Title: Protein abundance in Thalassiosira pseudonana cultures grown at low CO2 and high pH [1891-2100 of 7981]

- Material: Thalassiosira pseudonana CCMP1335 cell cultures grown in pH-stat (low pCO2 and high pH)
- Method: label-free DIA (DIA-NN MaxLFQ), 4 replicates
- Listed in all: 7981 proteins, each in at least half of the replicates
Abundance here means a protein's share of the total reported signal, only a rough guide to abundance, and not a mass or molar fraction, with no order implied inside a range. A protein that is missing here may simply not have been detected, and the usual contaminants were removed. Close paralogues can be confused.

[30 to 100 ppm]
gene name	protein name
BIP2	Luminal binding protein
CAT2	Carnitine acetyl transferase
CLPC2	Member of the clp superfamily, regulatory gamma subunit
Lhcr10	Fucoxanthin chlorophyll a/c light-harvesting protein
nad2	NADH dehydrogenase subunit 2
PF2K1	6-phosphofructo 2-kinase
PYR	aspartate carbamoyltransferase
RM34	Large ribosomal subunit protein bL34m
RPC1	DNA-directed RNA polymerase subunit
SUOX	Cytochrome b5 heme-binding domain-containing protein
THAPSDRAFT_1038	SPRY domain-containing protein
THAPSDRAFT_10526	Methyltransferase FkbM domain-containing protein
THAPSDRAFT_11294	EndoU domain-containing protein
THAPSDRAFT_1131	Uncharacterized protein
THAPSDRAFT_11312	Uncharacterized protein
THAPSDRAFT_11314	Uncharacterized protein
THAPSDRAFT_11486	NnrU domain-containing protein
THAPSDRAFT_12030	Aspartate aminotransferase
THAPSDRAFT_12037	Uncharacterized protein
THAPSDRAFT_1215	THIF-type NAD/FAD binding fold domain-containing protein
THAPSDRAFT_1311	ENTH domain-containing protein
THAPSDRAFT_13134	ABC1 atypical kinase-like domain-containing protein
THAPSDRAFT_1374	RRM domain-containing protein
THAPSDRAFT_13794	Pre-mRNA-processing factor 17
THAPSDRAFT_14555	CobW C-terminal domain-containing protein
THAPSDRAFT_15027	Citrate transporter-like domain-containing protein
THAPSDRAFT_15226	diphosphomevalonate decarboxylase
THAPSDRAFT_1553	Uncharacterized protein
THAPSDRAFT_15976	tyrosine--tRNA ligase
THAPSDRAFT_17292	Ribosomal RNA methyltransferase FtsJ domain-containing protein
THAPSDRAFT_17747	Large ribosomal subunit protein uL15/eL18 domain-containing protein
THAPSDRAFT_1953	Uncharacterized protein
THAPSDRAFT_20585	RanBD1 domain-containing protein
THAPSDRAFT_20641	Uncharacterized protein
THAPSDRAFT_20658	Ribosome biogenesis protein NOP53
THAPSDRAFT_20678	Bifunctional lysine-specific demethylase and histidyl-hydroxylase
THAPSDRAFT_20712	Signal recognition particle SRP54 subunit M-domain domain-containing protein
THAPSDRAFT_2075	Uncharacterized protein
THAPSDRAFT_20848	CRAL-TRIO domain-containing protein
THAPSDRAFT_21026	Splicing factor 3A subunit 1
THAPSDRAFT_21060	MSP domain-containing protein
THAPSDRAFT_21292	Citrate transporter-like domain-containing protein
THAPSDRAFT_21306	Cytochrome c-552/DMSO reductase-like haem-binding domain-containing protein
THAPSDRAFT_21464	BTB domain-containing protein
THAPSDRAFT_21602	RRP12 HEAT domain-containing protein
THAPSDRAFT_21646	Uncharacterized protein
THAPSDRAFT_21651	Uncharacterized protein
THAPSDRAFT_21682	ATP-dependent RNA helicase
THAPSDRAFT_21706	RRP4 S1 domain-containing protein
THAPSDRAFT_21726	Uncharacterized protein
THAPSDRAFT_21910	Nitric oxide synthase-interacting protein zinc-finger domain-containing protein
THAPSDRAFT_21927	Helicase-associated domain-containing protein
THAPSDRAFT_21954	ATP-grasp domain-containing protein
THAPSDRAFT_21965	Thioredoxin domain-containing protein
THAPSDRAFT_22007	Uncharacterized protein
THAPSDRAFT_22044	Uncharacterized protein
THAPSDRAFT_22121	Gamma-soluble NSF attachment protein
THAPSDRAFT_22124	HSF-type DNA-binding domain-containing protein
THAPSDRAFT_22194	DUF1995 domain-containing protein
THAPSDRAFT_22292	UVR domain-containing protein
THAPSDRAFT_22399	Association with the SNF1 complex (ASC) domain-containing protein
THAPSDRAFT_22404	Atp-dependent RNA helicase
THAPSDRAFT_2247	Uncharacterized protein
THAPSDRAFT_22473	Aliphatic amidase
THAPSDRAFT_22487	DWNN domain-containing protein
THAPSDRAFT_22551	Helicase-associated domain-containing protein
THAPSDRAFT_22659	Uncharacterized protein
THAPSDRAFT_22672	SET domain-containing protein
THAPSDRAFT_22722	ER membrane protein complex subunit 7 beta-sandwich domain-containing protein
THAPSDRAFT_22821	AAA+ ATPase domain-containing protein
THAPSDRAFT_22879	TOG domain-containing protein
THAPSDRAFT_22907	Uncharacterized protein
THAPSDRAFT_22978	AAR2 C-terminal domain-containing protein
THAPSDRAFT_23033	NAD-dependent epimerase/dehydratase domain-containing protein
THAPSDRAFT_2317	Mitochondrial carrier protein
THAPSDRAFT_23315	RCC1-like domain-containing protein
THAPSDRAFT_23668	Uncharacterized protein
THAPSDRAFT_23833	GOLD domain-containing protein
THAPSDRAFT_23855	Uncharacterized protein
THAPSDRAFT_23929	Uncharacterized protein
THAPSDRAFT_24130	Uncharacterized protein
THAPSDRAFT_2420	S1 motif domain-containing protein
THAPSDRAFT_24201	Uncharacterized protein
THAPSDRAFT_24258	Uncharacterized protein
THAPSDRAFT_24293	Pherophorin domain-containing protein
THAPSDRAFT_24328	Ion transport domain-containing protein
THAPSDRAFT_24346	Uncharacterized protein
THAPSDRAFT_24448	SET domain-containing protein
THAPSDRAFT_24484	FAD-binding FR-type domain-containing protein
THAPSDRAFT_24510	Aminomethyltransferase folate-binding domain-containing protein
THAPSDRAFT_24832	Zeta-carotene desaturase, chloroplastic/chromoplastic
THAPSDRAFT_24862	Uncharacterized protein
THAPSDRAFT_24878	SAP domain-containing protein
THAPSDRAFT_24959	Uncharacterized protein
THAPSDRAFT_2497	SGNH domain-containing protein
THAPSDRAFT_25062	Uncharacterized protein
THAPSDRAFT_25076	S1 motif domain-containing protein
THAPSDRAFT_25097	inorganic diphosphatase
THAPSDRAFT_25225	Defective in cullin neddylation protein
THAPSDRAFT_25453	SET domain-containing protein
THAPSDRAFT_25663	Uncharacterized protein
THAPSDRAFT_25746	Uncharacterized protein
THAPSDRAFT_25839	Uncharacterized protein
THAPSDRAFT_25867	5'-nucleotidase
THAPSDRAFT_2587	O-fucosyltransferase family protein
THAPSDRAFT_25977	Syntaxin-interacting protein unc-18
THAPSDRAFT_260762	FAS1 domain-containing protein
THAPSDRAFT_260789	Cation efflux protein
THAPSDRAFT_260885	prephenate dehydratase
THAPSDRAFT_261027	WHEP-TRS domain-containing protein
THAPSDRAFT_2611	Fe2OG dioxygenase domain-containing protein
THAPSDRAFT_261327	Uncharacterized protein
THAPSDRAFT_262254	ABC transporter protein family
THAPSDRAFT_262464	Uncharacterized protein
THAPSDRAFT_262891	Peptidase S59 domain-containing protein
THAPSDRAFT_263000	U2 snRNP auxillary splicing factor, U2AF subunit
THAPSDRAFT_263365	Protein phosphatase
THAPSDRAFT_263902	Tocopherol polyprenyltransferase-like protein
THAPSDRAFT_264177	Prolyl 4-hydroxylase alpha subunit
THAPSDRAFT_264608	Serine protease
THAPSDRAFT_268257	Probable 3-oxoacyl-reductase domain containing protein
THAPSDRAFT_268324	Chloroplast membrane protein
THAPSDRAFT_268331	WD40-repeat protein
THAPSDRAFT_268346	RNA polymerase-associated protein CTR9
THAPSDRAFT_268364	SUF system FeS cluster assembly SufBD core domain-containing protein
THAPSDRAFT_268615	Dehydrogenase
THAPSDRAFT_268766	ABC transporter
THAPSDRAFT_269065	tRNA (guanine-N(7)-)-methyltransferase
THAPSDRAFT_269076	Ubiquitin carboxyl-terminal hydrolase
THAPSDRAFT_269110	ER membrane protein complex subunit 3
THAPSDRAFT_269386	Trypsin-like serine protease
THAPSDRAFT_269759	Uncharacterized protein
THAPSDRAFT_270211	Violaxanthin de-epoxidase-like 2
THAPSDRAFT_270286	Class II aldolase/adducin N-terminal domain-containing protein
THAPSDRAFT_270348	phosphoglucomutase (alpha-D-glucose-1,6-bisphosphate-dependent)
THAPSDRAFT_29506	Uncharacterized protein
THAPSDRAFT_3007	Letm1 RBD domain-containing protein
THAPSDRAFT_30833	Bystin
THAPSDRAFT_31003	Glycerol-3-phosphate dehydrogenase [NAD(+)]
THAPSDRAFT_31108	Uncharacterized protein
THAPSDRAFT_31247	Apyrase
THAPSDRAFT_32066	Mitochondrial carrier protein
THAPSDRAFT_32366	PUM-HD domain-containing protein
THAPSDRAFT_32503	Letm1 RBD domain-containing protein
THAPSDRAFT_32736	ATP-dependent RNA helicase
THAPSDRAFT_3384	SET domain-containing protein
THAPSDRAFT_34514	Glucose-6-phosphate 1-dehydrogenase
THAPSDRAFT_34850	Lon protease homolog
THAPSDRAFT_35771	PCI domain-containing protein
THAPSDRAFT_36202	Protein kinase domain-containing protein
THAPSDRAFT_36481	UAA transporter
THAPSDRAFT_36494	D-ribulose kinase
THAPSDRAFT_36631	UDP-N-acetylglucosamine diphosphorylase
THAPSDRAFT_36656	Uncharacterized protein
THAPSDRAFT_36684	Signal recognition particle alpha
THAPSDRAFT_36835	Protein kinase domain-containing protein
THAPSDRAFT_37472	CCR4-Not complex component Not1 C-terminal domain-containing protein
THAPSDRAFT_37596	Putative GTP diphosphokinase RSH1, chloroplastic
THAPSDRAFT_37944	Selenoprotein O
THAPSDRAFT_38221	YdbS-like PH domain-containing protein
THAPSDRAFT_38475	RNA helicase
THAPSDRAFT_38679	Ubiquitin-like domain-containing protein
THAPSDRAFT_39812	SAM-dependent MTase RsmB/NOP-type domain-containing protein
THAPSDRAFT_40001	Translation factor GUF1 homolog, mitochondrial
THAPSDRAFT_4045	PHD-type domain-containing protein
THAPSDRAFT_40489	Uncharacterized protein
THAPSDRAFT_40871	RNA cytidine acetyltransferase
THAPSDRAFT_4138	SET domain-containing protein
THAPSDRAFT_42152	NLE domain-containing protein
THAPSDRAFT_4224	Ubiquitin-like domain-containing protein
THAPSDRAFT_42307	Hflx-type G domain-containing protein
THAPSDRAFT_43076	KH type-2 domain-containing protein
THAPSDRAFT_4898	Uncharacterized protein
THAPSDRAFT_5141	Uncharacterized protein
THAPSDRAFT_5276	NADP-dependent oxidoreductase domain-containing protein
THAPSDRAFT_5434	Uncharacterized protein
THAPSDRAFT_5715	Peroxiredoxin-like 2A
THAPSDRAFT_5967	Plastid lipid-associated protein/fibrillin conserved domain-containing protein
THAPSDRAFT_6389	Programmed cell death protein 2 C-terminal domain-containing protein
THAPSDRAFT_6445	Uncharacterized protein
THAPSDRAFT_6480	Fe2OG dioxygenase domain-containing protein
THAPSDRAFT_6562	Large ribosomal subunit protein uL23m
THAPSDRAFT_7973	Uncharacterized protein
THAPSDRAFT_8042	Carbohydrate kinase PfkB domain-containing protein
THAPSDRAFT_8507	RRM domain-containing protein
THAPSDRAFT_8542	Replication factor C subunit 1
THAPSDRAFT_8997	P-loop containing nucleoside triphosphate hydrolase protein
THAPSDRAFT_9271	Glycosyl transferase CAP10 domain-containing protein
THAPSDRAFT_9513	PPIase cyclophilin-type domain-containing protein
THAPSDRAFT_961	beta-ketoacyl-[acyl-carrier-protein] synthase I
THAPSDRAFT_9849	Succinate dehydrogenase cytochrome b560 subunit, mitochondrial
THAPSDRAFT_9851	Structural maintenance of chromosomes protein 5
THAPSDRAFT_bd1667	Uncharacterized protein
THAPSDRAFT_bd1810	FAD-binding PCMH-type domain-containing protein
THAPS_11034	Tr-type G domain-containing protein
THAPS_13378	tRNA 4-demethylwyosine synthase (AdoMet-dependent)
THAPS_17443	Inositol-1-monophosphatase
THAPS_23356	glutathione dehydrogenase (ascorbate)
THAPS_23386	LsmAD domain-containing protein
THAPS_23514	SET domain-containing protein
THAPS_23517	Sulfatase N-terminal domain-containing protein
THAPS_23645	ubiquitinyl hydrolase 1
THAPS_25399	Haem-binding uptake Tiki superfamily ChaN domain-containing protein
THAPS_35684	Glycerone kinase
THAPS_41403	ABC transporter
THAPS_6816	GST N-terminal domain-containing protein
THAPS_6838	Uncharacterized protein
THAPS_6942	Damage-control phosphatase ARMT1-like metal-binding domain-containing protein
THAPS_6988	aspartate--tRNA ligase
THAPS_7043	Hyphally-regulated cell wall protein N-terminal domain-containing protein